**TGGT1_215460 40S ribosomal protein S24, Toxoplasma gondii [S7UQS1]**

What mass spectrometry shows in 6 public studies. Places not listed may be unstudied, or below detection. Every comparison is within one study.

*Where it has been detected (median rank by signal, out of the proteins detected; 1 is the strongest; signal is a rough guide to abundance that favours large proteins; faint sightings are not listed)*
tachyzoites | rank 170 of 4400 (3 studies, 120 to 1400)
cultured cells | rank 200 of 2600 (1 study)

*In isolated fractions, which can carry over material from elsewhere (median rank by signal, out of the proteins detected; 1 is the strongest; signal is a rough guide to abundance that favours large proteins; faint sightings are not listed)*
tachyzoites, cytoskeleton | rank 76 of 980 (1 study)

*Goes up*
Toxoplasma gondii infection vs uninfected — cultured human cells — quantified only in infected (n=6)